## Chlamydomonas reinhardtii Protein kinase domain-containing protein (CHLRE_04g231418v5)

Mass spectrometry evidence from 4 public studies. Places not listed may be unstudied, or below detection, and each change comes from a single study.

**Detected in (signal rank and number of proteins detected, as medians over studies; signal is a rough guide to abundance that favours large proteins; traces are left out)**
* cultured cells [rank 4200 of 11000 (1 study)]

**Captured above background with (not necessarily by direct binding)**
* anti-HA pull-downs from Chlamydomonas reinhardtii cells | HA-tagged uL5 pull-down (chloramphenicol) vs untagged control pull-down | quantified only in uL5 chloramphenicol (n=3)
* anti-HA pull-downs of plastid ribosomes (uL5c-HA) from Chlamydomonas reinhardtii CC-1690 cells vs anti-HA pull-downs from Chlamydomonas reinhardtii CC-1690 cells without HA-tagged protein | uL5c-HA pull-down vs untagged control, both at 25 °C | quantified only in L5-HA 25C (n=3)
* anti-HA pull-downs of plastid ribosomes (uL5c-HA) from Chlamydomonas reinhardtii CC-1690 cells vs anti-HA pull-downs from Chlamydomonas reinhardtii CC-1690 cells without HA-tagged protein | uL5c-HA pull-down vs untagged control, both after 180 min at 40 °C | quantified only in L5-HA 180 min heat (n=3)

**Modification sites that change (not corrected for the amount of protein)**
* S127 phosphorylation (CHLRE_04g231418v5): Chlamydomonas reinhardtii cells grown photoautotrophically in TP medium (strains CC-124, CC-125 and CC-4375 IFT46::YFP) | high light for 24 h vs normal light | 2.6-fold higher (n=12)